Sphingolipid composition of the retina in aged male C57BL/6J mice on a control diet

Retinas were taken from aged male C57BL/6J mice kept on a standard control diet, as the reference group of a study on dietary serine and glycine. Sphingolipids were measured with a targeted LC-MS/MS panel covering sphingoid bases, ceramides, dihydroceramides, hexosyl- and lactosylceramides, sphingomyelins and 1-deoxysphingolipids. The 1-deoxysphingolipids form when serine palmitoyltransferase condenses palmitoyl-CoA with alanine instead of serine.

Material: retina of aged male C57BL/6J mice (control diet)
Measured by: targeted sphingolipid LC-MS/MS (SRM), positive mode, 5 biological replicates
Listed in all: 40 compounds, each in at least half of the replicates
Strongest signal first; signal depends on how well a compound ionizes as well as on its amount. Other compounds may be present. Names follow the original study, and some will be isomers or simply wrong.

1. SM 34:1
2. SM 36:2
3. SM 36:1
4. SM 38:1
5. SM 40:1
6. SM 34:2
7. HexCer 18:1;O2/16:0
8. Cer 18:1;O2/16:0
9. Cer 18:1;O2/22:0
10. LacCer 18:1;O2/16:0
11. SM 40:2
12. Cer 18:1;O2/24:1
13. Cer 18:1;O2/24:0
14. SM 38:2
15. Cer 18:1;O2/20:0
16. HexCer 18:1;O2/18:0
17. Cer 18:1;O2/18:0
18. Sphingosine
19. SM 32:1
20. HexCer 18:1;O2/20:0
21. LacCer 18:1;O2/24:0
22. LacCer 18:1;O2/24:1
23. Cer 18:0;O2/18:0
24. Sphinganine
25. Cer 18:0;O2/20:0
26. Cer 18:0;O2/16:0
27. Cer 18:1;O2/14:0
28. Cer 18:0;O2/22:0
29. Cer 18:0;O2/14:0
30. SM 32:2
31. Cer 18:1;O2/23:0
32. Cer 18:1;O2/22:1
33. Cer 18:0;O/20:0
34. Cer 18:1;O2/16:1
35. Cer 18:0;O2/24:1
36. Cer 18:0;O/22:0
37. Cer 18:0;O2/24:0
38. 1-Deoxysphinganine
39. Cer 18:0;O/18:0
40. Cer 18:0;O/24:1 — seen in 4 of 5

Sphingomyelins dominate the retinal signal, with SM 34:1 at about a third, followed by SM 36:1 and SM 36:2. 1-Deoxysphinganine and the deoxydihydroceramides sit near the bottom of the ranking. Ion response differs between lipid classes, so ranks across classes are only approximate.